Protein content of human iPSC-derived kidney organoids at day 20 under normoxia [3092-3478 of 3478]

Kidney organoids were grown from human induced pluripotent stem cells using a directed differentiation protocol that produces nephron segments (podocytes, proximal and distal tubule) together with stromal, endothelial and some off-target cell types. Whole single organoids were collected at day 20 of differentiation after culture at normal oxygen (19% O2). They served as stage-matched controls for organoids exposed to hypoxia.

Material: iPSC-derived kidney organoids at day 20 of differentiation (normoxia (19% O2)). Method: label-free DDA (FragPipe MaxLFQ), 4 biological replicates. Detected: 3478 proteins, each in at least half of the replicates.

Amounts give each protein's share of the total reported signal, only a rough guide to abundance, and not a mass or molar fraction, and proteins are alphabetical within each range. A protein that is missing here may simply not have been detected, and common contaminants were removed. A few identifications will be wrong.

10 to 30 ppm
Protein AAR2 homolog (AAR2); Protein AATF (AATF); Aggrecan core protein (ACAN); Peroxisomal acyl-coenzyme A oxidase 1 (ACOX1); Mitochondrial inner membrane m-AAA protease component AFG3L2 (AFG3L2); Aldo-keto reductase family 1 member C1 (AKR1C1); RAC-alpha serine/threonine-protein kinase (AKT1); Delta-1-pyrroline-5-carboxylate synthase (ALDH18A1); Protein amnionless (AMN); AP-1 complex subunit gamma-1 (AP1G1); Arf-GAP with Rho-GAP domain, ANK repeat and PH domain-containing protein 1 (ARAP1); E3 ubiquitin-protein ligase ARIH1 (ARIH1); ADP-ribosylation factor-like protein 2 (ARL2); Armadillo repeat-containing protein 6 (ARMC6); Armadillo repeat-containing protein 8 (ARMC8); Arginyl-tRNA--protein transferase 1 (ATE1); Endoplasmic reticulum transmembrane helix translocase (ATP13A1); V-type proton ATPase subunit S1 (ATP6AP1); V-type proton ATPase 116 kDa subunit a 1 (ATP6V0A1); Bcl-2-like protein 13 (BCL2L13); Biogenesis of lysosome-related organelles complex 1 subunit 6 (BLOC1S6); Biorientation of chromosomes in cell division protein 1 (BOD1); Golgi-resident adenosine 3',5'-bisphosphate 3'-phosphatase (BPNT2); Integrator complex assembly factor BRAT1 (BRAT1); BSD domain-containing protein 1 (BSDC1); UPF0449 protein C19orf25 (C19orf25); Ashwin (C2orf49); Splicing factor C9orf78 (C9orf78); Carbonic anhydrase 12 (CA12); Cystathionine beta-synthase-like protein (CBSL).
Coiled-coil domain-containing protein 102A (CCDC102A); Coiled-coil domain-containing protein 8 (CCDC8); CCN family member 2 (CCN2); CD99 antigen (CD99); CD99 antigen-like protein 2 (CD99L2); Chromodomain Y-like protein (CDYL); Chromodomain-helicase-DNA-binding protein 1-like (CHD1L); CB1 cannabinoid receptor-interacting protein 1 (CNRIP1); Collagen alpha-1(XI) chain (COL11A1); Collagen alpha-1(XXI) chain (COL21A1); Collagen alpha-6(IV) chain (COL4A6); Collagen alpha-2(IX) chain (COL9A2); COMM domain-containing protein 10 (COMMD10); COP9 signalosome complex subunit 7a (COPS7A); Ubiquinone biosynthesis protein COQ9, mitochondrial (COQ9); Carboxypeptidase Q (CPQ); Protein disulfide isomerase CRELD2 (CRELD2); Crooked neck-like protein 1 (CRNKL1); Alpha-crystallin B chain (CRYAB); Collagen triple helix repeat-containing protein 1 (CTHRC1); Cullin-5 (CUL5); Stromal cell-derived factor 1 (CXCL12); Lariat debranching enzyme (DBR1); Lipoamide acyltransferase component of branched-chain alpha-keto acid dehydrogenase complex, mitochondrial (DBT); Decorin (DCN); Pre-mRNA-splicing factor ATP-dependent RNA helicase DHX16 (DHX16); DNA methyltransferase 1-associated protein 1 (DMAP1); Dynein axonemal assembly factor 5 (DNAAF5); DnaJ homolog subfamily B member 2 (DNAJB2); DnaJ homolog subfamily C member 10 (DNAJC10).
DnaJ homolog subfamily C member 13 (DNAJC13); Dynamin-3 (DNM3); Dedicator of cytokinesis protein 6 (DOCK6); Dihydropyrimidinase (DPYS); Dystrobrevin beta (DTNB); Segment polarity protein dishevelled homolog DVL-2 (DVL2); Epidermal growth factor receptor (EGFR); Eukaryotic translation initiation factor 4 gamma 3 (EIF4G3); Ribosomal RNA small subunit methyltransferase NEP1 (EMG1); BRCA2-interacting transcriptional repressor EMSY (EMSY); Beta-enolase (ENO3); Glutamyl aminopeptidase (ENPEP); Epsin-2 (EPN2); Epidermal growth factor receptor substrate 15 (EPS15); Receptor tyrosine-protein kinase erbB-2 (ERBB2); Endoplasmic reticulum lectin 1 (ERLEC1); Splicing factor ESS-2 homolog (ESS2); Extended synaptotagmin-2 (ESYT2); Exocyst complex component 2 (EXOC2); Exosome complex component CSL4 (EXOSC1); Exosome complex component RRP4 (EXOSC2); Protein FAM114A2 (FAM114A2); Protein FAM118B (FAM118B); Protein FAM241B (FAM241B); Protein FAM91A1 (FAM91A1); F-box only protein 2 (FBXO2); FH1/FH2 domain-containing protein 1 (FHOD1); Acidic fibroblast growth factor intracellular-binding protein (FIBP); Formin-like protein 2 (FMNL2); Forkhead box protein P1 (FOXP1).
Forkhead box protein P4 (FOXP4); GDP-fucose protein O-fucosyltransferase 4 (FUT11); N-acetylgalactosamine-6-sulfatase (GALNS); Polypeptide N-acetylgalactosaminyltransferase 2 (GALNT2); Galactose-1-phosphate uridylyltransferase (GALT); ADP-ribosylation factor-binding protein GGA1 (GGA1); Glomulin (GLMN); Glucocorticoid modulatory element-binding protein 1 (GMEB1); Golgi SNAP receptor complex member 2 (GOSR2); Glypican-3 (GPC3); Glycerol-3-phosphate dehydrogenase, mitochondrial (GPD2); G-protein-signaling modulator 1 (GPSM1); HEAT repeat-containing protein 1 (HEATR1); HEAT repeat-containing protein 3 (HEATR3); HEAT repeat-containing protein 6 (HEATR6); Hypoxia-inducible factor 1-alpha inhibitor (HIF1AN); Huntingtin-interacting protein 1 (HIP1); Signal peptide peptidase (HM13); Hemicentin-1 (HMCN1); High mobility group nucleosome-binding domain-containing protein 3 (HMGN3); High mobility group nucleosome-binding domain-containing protein 4 (HMGN4); Sarcoplasmic reticulum histidine-rich calcium-binding protein (HRC); Hsp70-binding protein 1 (HSPBP1); Serine protease HTRA2, mitochondrial (HTRA2); Inhibitor of growth protein 1 (ING1); Phosphatidylinositol 3,4,5-trisphosphate 5-phosphatase 2 (INPPL1); Integrator complex subunit 4 (INTS4); Integrin alpha-6 (ITGA6); Intersectin-1 (ITSN1); Kinesin-like protein KIF13B (KIF13B).
Kinesin-like protein KIF1B (KIF1B); Inner nuclear membrane protein Man1 (LEMD3); Lysophosphatidylcholine acyltransferase 1 (LPCAT1); Leucine-rich repeat-containing protein 17 (LRRC17); Leucine-rich repeat flightless-interacting protein 1 (LRRFIP1); Leucine-rich repeat and WD repeat-containing protein 1 (LRWD1); Beta-mannosidase (MANBA); Microtubule-associated protein 1A (MAP1A); Methyl-CpG-binding domain protein 1 (MBD1); Cell surface glycoprotein MUC18 (MCAM); Methylcrotonoyl-CoA carboxylase beta chain, mitochondrial (MCCC2); Mediator of RNA polymerase II transcription subunit 1 (MED1); Mediator of RNA polymerase II transcription subunit 21 (MED21); Mediator of RNA polymerase II transcription subunit 4 (MED4); Mediator of RNA polymerase II transcription subunit 8 (MED8); Menin (MEN1); N(6)-adenosine-methyltransferase non-catalytic subunit METTL14 (METTL14); Monoglyceride lipase (MGLL); MICOS complex subunit MIC13 (MICOS13); Neprilysin (MME); Adenylyltransferase and sulfurtransferase MOCS3 (MOCS3); Methylthioribose-1-phosphate isomerase (MRI1); Large ribosomal subunit protein mL44 (MRPL44); Small ribosomal subunit protein mS22 (MRPS22); Small ribosomal subunit protein mS35 (MRPS35); Serine/threonine-protein kinase mTOR (MTOR); Metaxin-1 (MTX1); Metaxin-2 (MTX2); Major vault protein (MVP); Matrix-remodeling-associated protein 5 (MXRA5).
Unconventional myosin-Ie (MYO1E); NGFI-A-binding protein 2 (NAB2); Nucleus accumbens-associated protein 1 (NACC1); Alpha-N-acetylglucosaminidase (NAGLU); Nuclear receptor coactivator 6 (NCOA6); NADH dehydrogenase [ubiquinone] 1 alpha subcomplex subunit 10, mitochondrial (NDUFA10); NADH dehydrogenase [ubiquinone] iron-sulfur protein 2, mitochondrial (NDUFS2); NADH dehydrogenase [ubiquinone] iron-sulfur protein 7, mitochondrial (NDUFS7); Adaptin ear-binding coat-associated protein 1 (NECAP1); Neudesin (NENF); Neogenin (NEO1); Peptide-N(4)-(N-acetyl-beta-glucosaminyl)asparagine amidase (NGLY1); MKI67 FHA domain-interacting nucleolar phosphoprotein (NIFK); Nipped-B-like protein (NIPBL); Protein NipSnap homolog 3A (NIPSNAP3A); NAD(P) transhydrogenase, mitochondrial (NNT); Nucleolar complex protein 3 homolog (NOC3L); Nucleolar protein 9 (NOP9); RNA-binding protein Nova-1 (NOVA1); Probable aminopeptidase NPEPL1 (NPEPL1); Kinetochore-associated protein NSL1 homolog (NSL1); NudC domain-containing protein 3 (NUDCD3); Nuclear pore complex protein Nup133 (NUP133); Nuclear pore complex protein Nup88 (NUP88); tRNA N6-adenosine threonylcarbamoyltransferase (OSGEP); Protein PALS1 (PALS1); Serine/threonine-protein phosphatase PGAM5, mitochondrial (PGAM5); PHD finger protein 14 (PHF14); PH-interacting protein (PHIP); Pleckstrin homology-like domain family B member 1 (PHLDB1).
Pyruvate kinase PKLR (PKLR); Plakophilin-4 (PKP4); Pleckstrin homology domain-containing family A member 1 (PLEKHA1); Pleckstrin homology domain-containing family O member 2 (PLEKHO2); DNA-directed RNA polymerase III subunit RPC1 (POLR3A); Protein phosphatase 1 regulatory subunit 21 (PPP1R21); Protein kinase C alpha type (PRKCA); Protein kinase C delta type (PRKCD); Pre-mRNA-splicing factor 38B (PRPF38B); Protein PRRC2B (PRRC2B); Tyrosine-protein phosphatase non-receptor type 6 (PTPN6); Receptor-type tyrosine-protein phosphatase alpha (PTPRA); Receptor-type tyrosine-protein phosphatase S (PTPRS); Glycogen phosphorylase, liver form (PYGL); Ras-related protein Rab-35 (RAB35); Rab3 GTPase-activating protein catalytic subunit (RAB3GAP1); Rab GTPase-binding effector protein 1 (RABEP1); Helicase ARIP4 (RAD54L2); Ras GTPase-activating protein 1 (RASA1); RalBP1-associated Eps domain-containing protein 1 (REPS1); RILP-like protein 1 (RILPL1); RAB7A-interacting MON1-CCZ1 complex subunit 1 (RIMOC1); E3 ubiquitin-protein ligase RNF113A (RNF113A); Ribonuclease P protein subunit p30 (RPP30); Ras-related GTP-binding protein C (RRAGC); Ras-responsive element-binding protein 1 (RREB1); Rhotekin (RTKN); Protein Smaug homolog 2 (SAMD4B); Thialysine N-epsilon-acetyltransferase (SAT2); Protein strawberry notch homolog 1 (SBNO1).
Scinderin (SCIN); Epimerase family protein SDR39U1 (SDR39U1); Serine dehydratase-like (SDSL); Protein transport protein Sec24B (SEC24B); Septin-10 (SEPTIN10); NAD-dependent protein deacetylase sirtuin-3, mitochondrial (SIRT3); Homeobox protein SIX4 (SIX4); Superkiller complex protein 3 (SKIC3); Solute carrier family 12 member 9 (SLC12A9); Electrogenic aspartate/glutamate antiporter SLC25A12, mitochondrial (SLC25A12); Electrogenic sodium bicarbonate cotransporter 1 (SLC4A4); Sodium bicarbonate cotransporter 3 (SLC4A7); U4/U6.U5 small nuclear ribonucleoprotein 27 kDa protein (SNRNP27); Sorting nexin-4 (SNX4); Sorbin and SH3 domain-containing protein 1 (SORBS1); Sorbin and SH3 domain-containing protein 2 (SORBS2); Kinetochore protein Spc25 (SPC25); Serine palmitoyltransferase 2 (SPTLC2); Signal-transducing adaptor protein 2 (STAP2); Signal transducer and activator of transcription 2 (STAT2); Stromal interaction molecule 1 (STIM1); Serine/threonine-protein kinase 3 (STK3); Stomatin (STOM); Sulfotransferase 1C2 (SULT1C2); Transcription initiation factor TFIID subunit 6 (TAF6); Transcription initiation factor TFIID subunit 9B (TAF9B); Transferrin receptor protein 1 (TFRC); THO complex subunit 7 (THOC7); tRNA (guanine(6)-N(2))-methyltransferase THUMP3 (THUMPD3); Transmembrane 9 superfamily member 4 (TM9SF4).
Transmembrane protein 245 (TMEM245); Protein disulfide-isomerase TMX3 (TMX3); DNA topoisomerase 2-alpha (TOP2A); EKC/KEOPS complex subunit TP53RK (TP53RK); Thiopurine S-methyltransferase (TPMT); Triple functional domain protein (TRIO); E3 ubiquitin-protein ligase TRIP12 (TRIP12); tRNA methyltransferase 10 homolog C (TRMT10C); Gamma-tubulin complex component 3 (TUBGCP3); Thioredoxin-interacting protein (TXNIP); Ubiquitin-conjugating enzyme E2 G2 (UBE2G2); Ubiquitin-like protein 5 (UBL5); Ubiquitin domain-containing protein 2 (UBTD2); Upstream stimulatory factor 1 (USF1); Ubiquitin carboxyl-terminal hydrolase 11 (USP11); Protein UXT (UXT); Vasorin (VASN); Vascular endothelial zinc finger 1 (VEZF1); Spermatogenesis-defective protein 39 homolog (VIPAS39); VPS35 endosomal protein-sorting factor-like (VPS35L); Vacuolar protein sorting-associated protein 37B (VPS37B); Vesicle transport through interaction with t-SNAREs homolog 1B (VTI1B); WASH complex subunit 1 (WASHC1); Ribosome biogenesis protein WDR12 (WDR12); WD repeat-containing protein 36 (WDR36); Telomerase Cajal body protein 1 (WRAP53); DNA repair protein XRCC4 (XRCC4); Zinc finger C3HC-type protein 1 (ZC3HC1); mRNA decay activator protein ZFP36L1 (ZFP36L1); Zinc finger protein with KRAB and SCAN domains 1 (ZKSCAN1).
Zinc finger protein 24 (ZNF24); Zinc finger protein 318 (ZNF318); Zinc finger protein 512B (ZNF512B).

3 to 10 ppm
Isobutyryl-CoA dehydrogenase, mitochondrial (ACAD8); Adenylosuccinate synthetase isozyme 1 (ADSS1); Anaphase-promoting complex subunit 1 (ANAPC1); Anaphase-promoting complex subunit 16 (ANAPC16); Beta-arrestin-1 (ARRB1); Splicing regulator ARVCF (ARVCF); Serine-protein kinase ATM (ATM); BAG family molecular chaperone regulator 1 (BAG1); BAG family molecular chaperone regulator 4 (BAG4); D-beta-hydroxybutyrate dehydrogenase, mitochondrial (BDH1); BET1-like protein (BET1L); Ribosome biogenesis protein BOP1 (BOP1); Bromodomain-containing protein 8 (BRD8); TATA-binding protein-associated factor 172 (BTAF1); Protein Njmu-R1 (C17orf75); Calcium/calmodulin-dependent protein kinase type 1D (CAMK1D); Calpain-5 (CAPN5); Calcyphosin (CAPS); Coiled-coil domain-containing protein 93 (CCDC93); Centromere protein C (CENPC); Conserved oligomeric Golgi complex subunit 2 (COG2); Conserved oligomeric Golgi complex subunit 3 (COG3); COMM domain-containing protein 4 (COMMD4); Carbamoyl-phosphate synthase [ammonia], mitochondrial (CPS1).
Protein disulfide isomerase CRELD1 (CRELD1); Coxsackievirus and adenovirus receptor (CXADR); Probable ATP-dependent RNA helicase DDX20 (DDX20); Putative ATP-dependent RNA helicase DHX57 (DHX57); Deoxynucleotidyltransferase terminal-interacting protein 2 (DNTTIP2); E1A-binding protein p400 (EP400); Endoplasmic reticulum-Golgi intermediate compartment protein 3 (ERGIC3); Protein phosphatase EYA3 (EYA3); Protocadherin Fat 1 (FAT1); Protocadherin Fat 4 (FAT4); Fructose-1,6-bisphosphatase 1 (FBP1); F-box only protein 7 (FBXO7); Formin-binding protein 1 (FNBP1); Glutaminase kidney isoform, mitochondrial (GLS); Glypican-6 (GPC6); Golgi pH regulator A (GPR89A); Glucoside xylosyltransferase 1 (GXYLT1); HLA class I histocompatibility antigen, B alpha chain (HLA-B); Heat shock protein beta-6 (HSPB6); Putative hydroxypyruvate isomerase (HYI); Insulin-like growth factor 2 (IGF2); Integrator complex subunit 14 (INTS14); Importin-8 (IPO8); Integrin alpha-3 (ITGA3).
Junctional adhesion molecule C (JAM3); Bifunctional arginine demethylase and lysyl-hydroxylase JMJD6 (JMJD6); Lysine-specific demethylase 3A (KDM3A); Lumican (LUM); Midasin (MDN1); M-phase phosphoprotein 8 (MPHOSPH8); Large ribosomal subunit protein bL9m (MRPL9); Small ribosomal subunit protein mS34 (MRPS34); NADH dehydrogenase [ubiquinone] 1 alpha subcomplex subunit 9, mitochondrial (NDUFA9); NHL repeat-containing protein 3 (NHLRC3); Nucleolar protein 10 (NOL10); Histone-lysine N-methyltransferase NSD3 (NSD3); PAXIP1-associated glutamate-rich protein 1 (PAGR1); Polyadenylate-binding protein-interacting protein 2 (PAIP2); Protein PAT1 homolog 1 (PATL1); Pyridoxal-dependent decarboxylase domain-containing protein 1 (PDXDC1); Phosphoglycerate mutase 2 (PGAM2); PHD finger protein 3 (PHF3); Plastin-1 (PLS1); GDP-fucose protein O-fucosyltransferase 2 (POFUT2); Periphilin-1 (PPHLN1); RING-type E3 ubiquitin-protein ligase PPIL2 (PPIL2); Protein phosphatase 1 regulatory subunit 12C (PPP1R12C); Serine/threonine-protein phosphatase 2A 56 kDa regulatory subunit gamma isoform (PPP2R5C).
DNA primase large subunit (PRIM2); Protein arginine N-methyltransferase 3 (PRMT3); Proline-rich protein 12 (PRR12); Prostaglandin reductase 2 (PTGR2); Tyrosine-protein phosphatase non-receptor type 12 (PTPN12); Peptidyl-tRNA hydrolase 2, mitochondrial (PTRH2); Apoptosis-associated speck-like protein containing a CARD (PYCARD); Glutamine and serine-rich protein 1 (QSER1); Ras-related protein Rab-6B (RAB6B); RNA-binding protein 6 (RBM6); RAB11-binding protein RELCH (RELCH); RNA polymerase II-associated protein 1 (RPAP1); Ribosomal RNA processing protein 1 homolog B (RRP1B); Myotubularin-related protein 5 (SBF1); Paired amphipathic helix protein Sin3b (SIN3B); Long-chain fatty acid transport protein 3 (SLC27A3); Solute carrier family 2, facilitated glucose transporter member 3 (SLC2A3); S1 RNA-binding domain-containing protein 1 (SRBD1); Syntaxin-binding protein 2 (STXBP2); Transcription factor SPT20 homolog (SUPT20H); Nesprin-1 (SYNE1); Transcription elongation factor A protein-like 5 (TCEAL5); Ribosome quality control complex subunit TCF25 (TCF25); Protein-glutamine gamma-glutamyltransferase 2 (TGM2).
THO complex subunit 5 (THOC5); Transmembrane protein 106B (TMEM106B); TATA element modulatory factor (TMF1); E3 ubiquitin-protein ligase TRIM56 (TRIM56); tRNA (adenine(58)-N(1))-methyltransferase catalytic subunit TRMT61A (TRMT61A); Ubiquitin-conjugating enzyme E2 Z (UBE2Z); Ubiquitin carboxyl-terminal hydrolase 4 (USP4); Ubiquitin carboxyl-terminal hydrolase 8 (USP8); Vacuolar protein sorting-associated protein 16 homolog (VPS16); WASH complex subunit 4 (WASHC4); Tyrosine--tRNA ligase, mitochondrial (YARS2); Zinc finger FYVE domain-containing protein 16 (ZFYVE16).

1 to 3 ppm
ATPase family gene 2 protein homolog A (AFG2A); Asparagine synthetase [glutamine-hydrolyzing] (ASNS); Kazrin (KAZN); Serine/threonine-protein phosphatase 4 regulatory subunit 3B (PPP4R3B); Vacuolar protein sorting-associated protein 37A (VPS37A); Zinc finger protein 235 (ZNF235).